**JEQ12_012484, Fructose-bisphosphate aldolase, Ovis aries**

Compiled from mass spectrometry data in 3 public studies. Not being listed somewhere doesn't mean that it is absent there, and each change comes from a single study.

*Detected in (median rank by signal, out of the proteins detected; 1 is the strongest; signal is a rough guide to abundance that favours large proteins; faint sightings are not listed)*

lymphatic muscle cells	no. 45 of 770 (1 study)
sperm	no. 46 of 580 (1 study)
liver	no. 640 of 4800 (1 study)